## XP_025010588.1 (60S ribosomal protein L26 isoform X1), Gallus gallus

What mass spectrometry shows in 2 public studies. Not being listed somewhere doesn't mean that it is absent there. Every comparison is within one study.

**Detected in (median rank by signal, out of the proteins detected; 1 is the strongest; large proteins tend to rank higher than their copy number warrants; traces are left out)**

• upper beak epithelium; #130 of 1500 (1 study)
• egg tooth; #140 of 1400 (1 study)
• DF-1 cells (Gallus gallus with Infectious bursal disease virus); #260 of 2900 (1 study)
• DF-1 cells; #320 of 2800 (1 study)